Title: At3g02480, Stress-induced protein KIN2-like in Arabidopsis thaliana

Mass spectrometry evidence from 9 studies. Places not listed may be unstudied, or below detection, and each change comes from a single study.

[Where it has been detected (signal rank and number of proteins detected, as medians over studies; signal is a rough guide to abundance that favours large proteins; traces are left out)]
* dry seed | no. 44 of 2800 (1 study)
* seed | no. 340 of 1000 (1 study)
* seedling | no. 1800 of 4500 (4 studies, 130 to 3200)
* leaf epidermis | no. 1800 of 3700 (1 study)

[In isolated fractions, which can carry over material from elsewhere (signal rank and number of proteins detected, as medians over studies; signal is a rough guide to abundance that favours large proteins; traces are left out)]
* germinating seed, heat-stable proteome | no. 25 of 490 (1 study)
* seed, heat-stable proteome | no. 19 of 250 (1 study)
* seedling, heat-stable proteome | no. 120 of 650 (1 study)
* hypocotyl, cytosol | no. 580 of 2900 (1 study)

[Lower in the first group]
* 24 h white light vs 0 h (etiolated), in whole seedlings of Arabidopsis thaliana Col-0 grown 3 days in the dark: 2.5x (n=3)
* 48 h white light vs 0 h (etiolated), in whole seedlings of Arabidopsis thaliana Col-0 grown 3 days in the dark: 6.2x (n=3)
* 72 h white light vs 0 h (etiolated), in whole seedlings of Arabidopsis thaliana Col-0 grown 3 days in the dark: 4.9x (n=3)
* 96 h white light vs 0 h (etiolated), in whole seedlings of Arabidopsis thaliana Col-0 grown 3 days in the dark: 8.5x (n=3)